Title: H671_1g1054 (DNA-directed RNA polymerase subunit beta) in Cricetulus griseus

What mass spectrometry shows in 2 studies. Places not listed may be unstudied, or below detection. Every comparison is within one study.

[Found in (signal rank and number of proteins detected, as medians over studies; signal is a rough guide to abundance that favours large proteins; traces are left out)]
- CHO cells; #760 of 1100 (1 study)
- V79 cells; #1300 of 2200 (1 study)

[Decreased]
- CHO DP-12 cells in fed-batch suspension culture, day 8 | concentrated feed (hyperosmolality) vs control medium addition, day 8 | quantified only in control day 8 (n=4)